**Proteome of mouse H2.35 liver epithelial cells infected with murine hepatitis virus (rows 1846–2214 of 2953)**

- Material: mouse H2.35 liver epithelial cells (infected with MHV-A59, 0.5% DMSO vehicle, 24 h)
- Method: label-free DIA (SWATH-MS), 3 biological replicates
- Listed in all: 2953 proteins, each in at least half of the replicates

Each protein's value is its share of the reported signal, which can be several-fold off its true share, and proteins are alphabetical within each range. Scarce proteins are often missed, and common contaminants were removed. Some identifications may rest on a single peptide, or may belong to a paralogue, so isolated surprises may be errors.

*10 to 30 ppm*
- Abt1 – Activator of basal transcription 1
- Actn1 – Alpha-actinin-1
- Apobr – Apolipoprotein B receptor
- Ascc1 – Activating signal cointegrator 1 complex subunit 1
- Atad2 – ATPase family AAA domain-containing protein 2
- Bet1 – BET1 homolog
- Cks2 – Cyclin-dependent kinases regulatory subunit 2
- Cmtm4 – CKLF-like MARVEL transmembrane domain-containing protein 4
- Cnot10 – CCR4-NOT transcription complex subunit 10
- Coa6 – Cytochrome c oxidase assembly factor 6 homolog
- Commd3 – COMM domain-containing protein 3
- Cpsf3 – Cleavage and polyadenylation specificity factor subunit 3
- Cttnbp2nl – CTTNBP2 N-terminal-like protein
- Ddx31 – ATP-dependent DNA helicase DDX31
- Ddx56 – Probable ATP-dependent RNA helicase DDX56
- Dhcr24 – Delta(24)-sterol reductase
- Dtd2 – D-aminoacyl-tRNA deacylase 2
- Echdc3 – Enoyl-CoA hydratase domain-containing protein 3, mitochondrial
- Elp4 – Elongator complex protein 4
- Ep300 – Histone acetyltransferase p300
- Exoc8 – Exocyst complex component 8
- Exosc5 – Exosome complex component RRP46
- Fip1l1 – Pre-mRNA 3'-end-processing factor FIP1
- Fkbp11 – Peptidyl-prolyl cis-trans isomerase FKBP11
- Fxr1 – RNA-binding protein FXR1
- Gna13 – Guanine nucleotide-binding protein subunit alpha-13
- Gstt3 – Glutathione S-transferase theta-3
- Gtse1 – G2 and S phase-expressed protein 1
- Hacd2 – Very-long-chain (3R)-3-hydroxyacyl-CoA dehydratase 2
- Hs2st1 – Heparan sulfate 2-O-sulfotransferase 1
- Ide – Insulin-degrading enzyme
- Impa2 – Inositol monophosphatase 2
- Ints6 – Integrator complex subunit 6
- Iqgap3 – IQ motif-containing GTPase-activating protein 3
- Irgm1 – Immunity-related GTPase family M protein 1
- Irgq – Immunity-related GTPase family Q protein
- Isoc2a – Isochorismatase domain-containing protein 2A
- Kirrel1 – Kin of IRRE-like protein 1
- L2hgdh – L-2-hydroxyglutarate dehydrogenase, mitochondrial
- Lgmn – Legumain
- Lig1 – DNA ligase 1
- Man2a1 – Alpha-mannosidase 2
- Mbd2 – Methyl-CpG-binding domain protein 2
- Mettl13 – eEF1A lysine and N-terminal methyltransferase
- Micu1 – Calcium uptake protein 1, mitochondrial
- Morc2a – ATPase MORC2A
- Mre11 – Double-strand break repair protein MRE11
- Mri1 – Methylthioribose-1-phosphate isomerase
- Mrpl4 – Large ribosomal subunit protein uL4m
- Nectin2 – Nectin-2
- Nelfe – Negative elongation factor E
- Nemf – Ribosome quality control complex subunit NEMF
- Nit1 – Deaminated glutathione amidase
- Nme3 – Nucleoside diphosphate kinase 3
- Noc3l – Nucleolar complex protein 3 homolog
- Nubp1 – Cytosolic Fe-S cluster assembly factor NUBP1
- Nudcd3 – NudC domain-containing protein 3
- Nup188 – Nucleoporin NUP188
- Otulin – Ubiquitin thioesterase otulin
- Oxa1l – Mitochondrial inner membrane protein OXA1L
- Pacsin3 – Protein kinase C and casein kinase II substrate protein 3
- Pals2 – Protein PALS2
- Pdcl – Phosducin-like protein
- Pip4p2 – Type 2 phosphatidylinositol 4,5-bisphosphate 4-phosphatase
- Pole – DNA polymerase epsilon catalytic subunit A
- Ppif – Peptidyl-prolyl cis-trans isomerase F, mitochondrial
- Ppl – Periplakin
- Prpf38b – Pre-mRNA-splicing factor 38B
- Pus10 – tRNA pseudouridine synthase Pus10
- Pvr – Poliovirus receptor
- Qsox2 – Sulfhydryl oxidase 2
- Rabggta – Geranylgeranyl transferase type-2 subunit alpha
- Rhot2 – Mitochondrial Rho GTPase 2
- Rpp25l – Ribonuclease P protein subunit p25-like protein
- Rrp7a – Ribosomal RNA-processing protein 7 homolog A
- Sbds – Ribosome maturation protein SBDS
- Sf3b5 – Splicing factor 3B subunit 5
- Sfr1 – Swi5-dependent recombination DNA repair protein 1 homolog
- Slc30a7 – Zinc transporter 7
- Slc6a6 – Sodium- and chloride-dependent taurine transporter
- Smap1 – Stromal membrane-associated protein 1
- Snrnp27 – U4/U6.U5 small nuclear ribonucleoprotein 27 kDa protein
- Sptlc2 – Serine palmitoyltransferase 2
- Ssbp1 – Single-stranded DNA-binding protein
- Ssu72 – RNA polymerase II subunit A C-terminal domain phosphatase SSU72
- Strbp – Spermatid perinuclear RNA-binding protein
- Stx8 – Syntaxin-8
- Surf6 – Surfeit locus protein 6
- Tbl2 – Transducin beta-like protein 2
- Tex10 – Testis-expressed protein 10
- Timm10 – Mitochondrial import inner membrane translocase subunit Tim10
- Tm9sf2 – Transmembrane 9 superfamily member 2
- Tmem126a – Transmembrane protein 126A
- Tpx2 – Targeting protein for Xklp2
- Trappc11 – Trafficking protein particle complex subunit 11
- Ubfd1 – Ubiquitin domain-containing protein UBFD1
- Ufc1 – Ubiquitin-fold modifier-conjugating enzyme 1
- Ufm1 – Ubiquitin-fold modifier 1
- Ugt1a6 – UDP-glucuronosyltransferase 1A6
- Vma22 – Vacuolar ATPase assembly protein VMA22
- Vps50 – Syndetin
- Wdr5 – WD repeat-containing protein 5
- Wdr6 – tRNA (34-2'-O)-methyltransferase regulator WDR6
- Zc3h7b – Zinc finger CCCH type-containing 7B

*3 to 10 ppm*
- 2900026A02Rik – RIKEN cDNA 2900026A02 gene
- Aaas – Aladin
- Abcf3 – ATP-binding cassette sub-family F member 3
- Acbd6 – Acyl-CoA-binding domain-containing protein 6
- Agpat3 – 1-acyl-sn-glycerol-3-phosphate acyltransferase gamma
- Akap10 – A-kinase anchor protein 10, mitochondrial
- Amacr – Alpha-methylacyl-CoA racemase
- Anapc1 – Anaphase-promoting complex subunit 1
- Anapc2 – Anaphase-promoting complex subunit 2
- Ankle2 – Ankyrin repeat and LEM domain-containing protein 2
- Ap3s1 – AP-3 complex subunit sigma-1
- Ap3s2 – AP-3 complex subunit sigma-2
- Apool – MICOS complex subunit Mic27
- Arhgap18 – Rho GTPase-activating protein 18
- Arhgap5 – Rho GTPase-activating protein 5
- Armc10 – Armadillo repeat-containing protein 10
- Arpc1a – Actin-related protein 2/3 complex subunit 1A
- Arpp19 – cAMP-regulated phosphoprotein 19
- Arsa – Arylsulfatase A
- Ascc2 – Activating signal cointegrator 1 complex subunit 2
- Atg5 – Autophagy protein 5
- Atp2b1 – Plasma membrane calcium-transporting ATPase 1
- Babam1 – BRISC and BRCA1-A complex member 1
- Bag5 – BAG family molecular chaperone regulator 5
- Baiap2l1 – BAR/IMD domain-containing adapter protein 2-like 1
- Bloc1s4 – Biogenesis of lysosome-related organelles complex 1 subunit 4
- Bpnt2 – Golgi-resident adenosine 3',5'-bisphosphate 3'-phosphatase
- Brcc3 – Lys-63-specific deubiquitinase BRCC36
- Btaf1 – B-TFIID TATA-box-binding protein-associated factor 1
- Camk1 – Calcium/calmodulin-dependent protein kinase type 1
- Cand2 – Cullin-associated NEDD8-dissociated protein 2
- Card19 – Caspase recruitment domain-containing protein 19
- Carnmt1 – Carnosine N-methyltransferase
- Cc2d1a – Coiled-coil and C2 domain-containing protein 1A
- Cdc27 – Cell division cycle protein 27 homolog
- Cdkn2c – Cyclin-dependent kinase 4 inhibitor C
- Cebpz – CCAAT/enhancer-binding protein zeta
- Chek2 – Serine/threonine-protein kinase Chk2
- Chlsn – Cholesin
- Chmp7 – Charged multivesicular body protein 7
- Chordc1 – Cysteine and histidine-rich domain-containing protein 1
- Ciao1 – Probable cytosolic iron-sulfur protein assembly protein CIAO1
- Clip2 – CAP-Gly domain-containing linker protein 2
- Clptm1l – Lipid scramblase CLPTM1L
- Cmc1 – COX assembly mitochondrial protein homolog
- Cnot7 – CCR4-NOT transcription complex subunit 7
- Cnpy3 – Protein canopy homolog 3
- Cog2 – Conserved oligomeric Golgi complex subunit 2
- Cog8 – Conserved oligomeric Golgi complex subunit 8
- Cops7b – COP9 signalosome complex subunit 7b
- Crk – Adapter molecule crk
- Crlf3 – Cytokine receptor-like factor 3
- Cryz – Quinone oxidoreductase
- Ctdp1 – RNA polymerase II subunit A C-terminal domain phosphatase
- Cul4a – Cullin-4A
- Cwf19l1 – CWF19-like protein 1
- Dars2 – Aspartate--tRNA ligase, mitochondrial
- Dcaf7 – DDB1- and CUL4-associated factor 7
- Dcaf8 – DDB1- and CUL4-associated factor 8
- Dctn5 – Dynactin subunit 5
- Dhx16 – RNA helicase
- Dhx37 – DEAH (Asp-Glu-Ala-His) box polypeptide 37
- Dido1 – Death-inducer obliterator 1
- Dnajc17 – DnaJ homolog subfamily C member 17
- Dock1 – Dedicator of cytokinesis protein 1
- Dph6 – Diphthine--ammonia ligase
- Dpp7 – Dipeptidyl peptidase 2
- Dusp9 – Dual specificity protein phosphatase
- Dvl2 – Segment polarity protein dishevelled homolog DVL-2
- Eef1akmt2 – EEF1A lysine methyltransferase 2
- Egfr – Epidermal growth factor receptor
- Eif3j1 – Eukaryotic translation initiation factor 3 subunit J-A
- Eif5 – Eukaryotic translation initiation factor 5
- Enoph1 – Enolase-phosphatase E1
- Ensa – Alpha-endosulfine
- Fam114a1 – Protein Noxp20
- Fam177a1 – Protein FAM177A1
- Fbxl15 – F-box/LRR-repeat protein 15
- Foxk1 – Forkhead box protein K1
- Foxk2 – Forkhead box protein K2
- Gale – UDP-glucose 4-epimerase
- Gatd1 – Glutamine amidotransferase-like class 1 domain-containing protein 1
- Gga2 – ADP-ribosylation factor-binding protein GGA2
- Ggct – Gamma-glutamylcyclotransferase
- Gins1 – DNA replication complex GINS protein PSF1
- Gins2 – DNA replication complex GINS protein PSF2
- Gins4 – DNA replication complex GINS protein SLD5
- Glb1 – Beta-galactosidase
- Gmppa – Mannose-1-phosphate guanylyltransferase regulatory subunit alpha
- Gnai2 – Guanine nucleotide-binding protein G(i) subunit alpha-2
- Gnaq – Guanine nucleotide-binding protein G(q) subunit alpha
- Gng5 – Guanine nucleotide-binding protein G(I)/G(S)/G(O) subunit gamma-5
- Golga1 – Golgin subfamily A member 1
- Golm1 – Golgi membrane protein 1
- Gtf2e1 – General transcription factor IIE subunit 1
- Haus6 – HAUS augmin-like complex, subunit 6
- Hdac3 – Histone deacetylase 3
- Hdhd3 – Haloacid dehalogenase-like hydrolase domain-containing protein 3
- Heatr6 – HEAT repeat-containing protein 6
- Hid1 – Protein HID1
- Hmces – Abasic site processing protein HMCES
- Hmox1 – Heme oxygenase 1
- Hnrnpl – Heterogeneous nuclear ribonucleoprotein L
- Hs1bp3 – HCLS1-binding protein 3
- Hspbap1 – HSPB1-associated protein 1
- Ifitm3 – Interferon-induced transmembrane protein 3
- Igf2bp3 – Insulin-like growth factor 2 mRNA-binding protein 3
- Immt – MICOS complex subunit Mic60
- Inpp1 – Inositol polyphosphate 1-phosphatase
- Ints12 – Integrator complex subunit 12
- Irf2bpl – Probable E3 ubiquitin-protein ligase IRF2BPL
- Itch – E3 ubiquitin-protein ligase Itchy
- Jagn1 – Protein jagunal homolog 1
- Kars1 – Lysine--tRNA ligase
- Kif3b – Kinesin-like protein KIF3B
- Kifap3 – Kinesin-associated protein 3
- Kin – DNA/RNA-binding protein KIN17
- Kras – GTPase KRas
- Kti12 – Protein KTI12 homolog
- Lactb – Serine beta-lactamase-like protein LACTB, mitochondrial
- Lancl1 – Glutathione S-transferase LANCL1
- Lemd2 – LEM domain-containing protein 2
- Lpcat4 – Lysophospholipid acyltransferase LPCAT4
- Lrrc20 – Leucine-rich repeat-containing protein 20
- Lsm12 – Protein LSM12
- Lsm14a – Protein LSM14 homolog A
- Maip1 – m-AAA protease-interacting protein 1, mitochondrial
- Map1s – Microtubule-associated protein 1S
- Map2k3 – Dual specificity mitogen-activated protein kinase kinase 3
- Mapk9 – Mitogen-activated protein kinase 9
- Mecp2 – Methyl-CpG-binding protein 2
- Med17 – Mediator of RNA polymerase II transcription subunit 17
- Med19 – Mediator of RNA polymerase II transcription subunit 19
- Med4 – Mediator of RNA polymerase II transcription subunit 4
- Mettl2 – tRNA N(3)-cytidine methyltransferase METTL2
- Mms19 – MMS19 nucleotide excision repair protein homolog
- Mrgbp – MRG/MORF4L-binding protein
- Mrpl1 – Large ribosomal subunit protein uL1m
- Mrpl34 – Large ribosomal subunit protein bL34m
- Mrpl51 – Large ribosomal subunit protein mL51
- Mtco1 – Cytochrome c oxidase subunit 1
- Mtnd5 – NADH-ubiquinone oxidoreductase chain 5
- Nbas – Neuroblastoma-amplified sequence
- Ndc1 – Nucleoporin NDC1
- Ndufa3 – NADH dehydrogenase [ubiquinone] 1 alpha subcomplex subunit 3
- Nek9 – Serine/threonine-protein kinase Nek9
- Nelfa – Negative elongation factor A
- Nip7 – 60S ribosome subunit biogenesis protein NIP7 homolog
- Nipsnap1 – Protein NipSnap homolog 1
- Npepl1 – Probable aminopeptidase NPEPL1
- Nr3c1 – Glucocorticoid receptor
- Nsrp1 – Nuclear speckle splicing regulatory protein 1
- Nudt12 – NAD-capped RNA hydrolase NUDT12
- Nudt16l1 – Tudor-interacting repair regulator protein
- Nxt1 – NTF2-related export protein 1
- Optn – Optineurin
- Oxct1 – Succinyl-CoA:3-ketoacid coenzyme A transferase 1, mitochondrial
- Palld – Palladin
- Pbxip1 – Pre-B-cell leukemia transcription factor-interacting protein 1
- Pcca – Propionyl-CoA carboxylase alpha chain, mitochondrial
- Pdk1 – [Pyruvate dehydrogenase (acetyl-transferring)] kinase isozyme 1, mitochondrial
- Pdrg1 – p53 and DNA damage-regulated protein 1
- Pgpep1 – Pyroglutamyl-peptidase 1
- Phc2 – Polyhomeotic-like protein 2
- Pitpnm1 – Membrane-associated phosphatidylinositol transfer protein 1
- Pkd2 – Polycystin-2
- Pkn1 – Serine/threonine-protein kinase N1
- Pld3 – 5'-3' exonuclease PLD3
- Plod1 – Procollagen-lysine,2-oxoglutarate 5-dioxygenase 1
- Pnpo – Pyridoxine-5'-phosphate oxidase
- Polr1d – DNA-directed RNA polymerases I and III subunit RPAC2
- Polr2g – DNA-directed RNA polymerase II subunit RPB7
- Pom121 – Nuclear envelope pore membrane protein POM 121
- Pop4 – Ribonuclease P protein subunit p29
- Ppox – Protoporphyrinogen oxidase
- Ppp2r2a – Serine/threonine-protein phosphatase 2A 55 kDa regulatory subunit B alpha isoform
- Ppp2r5a – Serine/threonine-protein phosphatase 2A 56 kDa regulatory subunit alpha isoform
- Prkca – Protein kinase C
- Prorsd1 – Prolyl-tRNA synthetase associated domain-containing protein 1
- Prrc2a – Protein PRRC2A
- Psme4 – Proteasome activator complex subunit 4
- Ptbp2 – Polypyrimidine tract-binding protein 2
- Ptcd2 – Pentatricopeptide repeat-containing protein 2, mitochondrial
- Pten – Phosphatidylinositol 3,4,5-trisphosphate 3-phosphatase and dual-specificity protein phosphatase PTEN
- Ptpn12 – Tyrosine-protein phosphatase non-receptor type 12
- Pum1 – Pumilio homolog 1
- Q8C5K5 – Uncharacterized protein CXorf38 homolog
- Rab4a – Ras-related protein Rab-4A
- Rab4b – Ras-related protein Rab-4B
- Racgap1 – Rac GTPase-activating protein 1
- Rap1gds1 – Rap1 GTPase-GDP dissociation stimulator 1
- Rbm12 – RNA-binding protein 12
- Rbms2 – RNA-binding motif, single-stranded-interacting protein 2
- Rell1 – RELT-like protein 1
- Rictor – Rapamycin-insensitive companion of mTOR
- Rnf114 – E3 ubiquitin-protein ligase RNF114
- Rnf126 – E3 ubiquitin-protein ligase RNF126
- Rragc – Ras-related GTP-binding protein C
- RtcA – RNA 3'-terminal phosphate cyclase
- Safb2 – Scaffold attachment factor B2
- Sdf4 – 45 kDa calcium-binding protein
- Selenbp1 – Methanethiol oxidase
- Senp3 – Sentrin-specific protease 3
- Septin6 – Septin-6
- Serpinb9b – R86
- Setd7 – Histone-lysine N-methyltransferase SETD7
- Sfxn3 – Sideroflexin-3
- Sh3bp4 – SH3 domain-binding protein 4
- Slain2 – SLAIN motif-containing protein 2
- Slc12a2 – Solute carrier family 12 member 2
- Slc25a17 – Peroxisomal membrane protein PMP34
- Slc29a1 – Equilibrative nucleoside transporter 1
- Slc35b2 – Adenosine 3'-phospho 5'-phosphosulfate transporter 1
- Slc39a7 – Zinc transporter SLC39A7
- Slc9a1 – Sodium/hydrogen exchanger 1
- Slfn9 – Schlafen family member 9
- Sltm – SAFB-like transcription modulator
- Smarcd2 – SWI/SNF-related matrix-associated actin-dependent regulator of chromatin subfamily D member 2
- Snapin – SNARE-associated protein Snapin
- Srp54 – Signal recognition particle subunit SRP54
- Srp72 – Signal recognition particle subunit SRP72
- Srp9 – Signal recognition particle 9 kDa protein
- Srpk1 – SRSF protein kinase 1
- Stom – Stomatin
- Stub1 – E3 ubiquitin-protein ligase CHIP
- Sugp1 – SURP and G-patch domain-containing protein 1
- Sun1 – SUN domain-containing protein 1
- Supv3l1 – ATP-dependent RNA helicase SUPV3L1, mitochondrial
- Taok1 – Serine/threonine-protein kinase TAO1
- Tcirg1 – V-type proton ATPase subunit a
- Tex264 – Testis-expressed protein 264 homolog
- Timm17b – Mitochondrial import inner membrane translocase subunit Tim17-B
- Tjap1 – Tight junction-associated protein 1
- Tjp1 – Tight junction protein 1
- Tmem165 – Putative divalent cation/proton antiporter TMEM165
- Tmem63a – Mechanosensitive cation channel TMEM63A
- Tnrc6b – Trinucleotide repeat-containing gene 6B protein
- Toe1 – Target of EGR1 protein 1
- Tram1 – Translocating chain-associated membrane protein 1
- Trmt112 – Multifunctional methyltransferase subunit TRM112-like protein
- Txnl4a – Thioredoxin-like protein 4A
- Ubac2 – Ubiquitin-associated domain-containing protein 2
- Ube2r2 – Ubiquitin-conjugating enzyme E2 R2
- Ubr1 – E3 ubiquitin-protein ligase UBR1
- Ubr2 – E3 ubiquitin-protein ligase UBR2
- Ubxn6 – UBX domain-containing protein 6
- Ubxn7 – UBX domain-containing protein 7
- Uhrf2 – E3 ubiquitin-protein ligase UHRF2
- Uprt – Uracil phosphoribosyltransferase homolog
- Uxt – Protein UXT
- Vps26c – Vacuolar protein sorting-associated protein 26C
- Vps28 – Vacuolar protein sorting-associated protein 28 homolog
- Vps52 – Vacuolar protein sorting-associated protein 52 homolog
- Vps72 – Vacuolar protein sorting-associated protein 72 homolog
- Vrk2 – Serine/threonine-protein kinase VRK2
- Wasf1 – Actin-binding protein WASF1
- Wdr44 – WD repeat-containing protein 44
- Wdr76 – WD repeat-containing protein 76
- Wdr77 – Methylosome protein WDR77
- Yars2 – Tyrosine--tRNA ligase, mitochondrial
- Yes1 – Tyrosine-protein kinase Yes
- Znf598 – E3 ubiquitin-protein ligase ZNF598
- Znf771 – Zinc finger protein 771
- Zng1 – Zinc-regulated GTPase metalloprotein activator 1
- Znhit2 – Zinc finger HIT domain-containing protein 2